Title: Arabidopsis thaliana Casein kinase II subunit alpha-1 (CKA1) [Q08467]

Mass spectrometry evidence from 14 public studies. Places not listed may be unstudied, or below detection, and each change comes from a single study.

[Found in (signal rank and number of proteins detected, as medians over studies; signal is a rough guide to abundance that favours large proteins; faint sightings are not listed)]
- root | no. 2000 of 7100 (4 studies, 670 to 3300)
- seedling | no. 2400 of 5000 (6 studies, 1700 to 3800)
- cultured cells | no. 2200 of 3500 (1 study)
- cell suspension culture | no. 2800 of 4800 (1 study)
- shoot | no. 3800 of 6100 (2 studies, 3600 to 4000)

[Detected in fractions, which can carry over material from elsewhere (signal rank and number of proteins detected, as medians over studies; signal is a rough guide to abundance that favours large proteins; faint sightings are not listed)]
- cell suspension culture, soluble fraction | no. 1700 of 6000 (1 study)

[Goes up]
- phosphate vs phosphate-starved — Arabidopsis thaliana suspension cell cultures — 1.8x (n=4)

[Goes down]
- carbon starvation vs control with carbon — Arabidopsis thaliana Col-0 plants — 2x (n=4)
- nitrogen starvation vs control with nitrogen — Arabidopsis thaliana Col-0 plants — 1.7x (n=4)
- carbon starvation vs control with carbon, in atg5 knockout — Arabidopsis thaliana plants — 2x (n=4)
- carbon starvation vs control with carbon, in atg7 knockout — Arabidopsis thaliana plants — 1.8x (n=4); this study has 3 more such comparisons

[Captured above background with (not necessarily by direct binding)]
- TurboID-ROP6 pull-down vs TurboID-YFP alone, both IAA-treated — streptavidin pull-downs from 7-day-old Arabidopsis thaliana seedlings expressing TurboID-Venus-ROP6 vs streptavidin pull-downs from 7-day-old Arabidopsis thaliana seedlings expressing TurboID-YFP — 3.2x (n=3)